**Gamma-soluble NSF attachment protein (NAPG), Felis catus**

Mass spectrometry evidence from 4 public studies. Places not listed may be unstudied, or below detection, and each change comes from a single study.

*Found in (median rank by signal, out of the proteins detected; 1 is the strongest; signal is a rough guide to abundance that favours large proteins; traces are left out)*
brain — no. 360 of 1300 (1 study)
oocytes — no. 800 of 3200 (1 study)
skeletal muscle — no. 900 of 2100 (1 study)
renal cortex — no. 1400 of 2600 (1 study)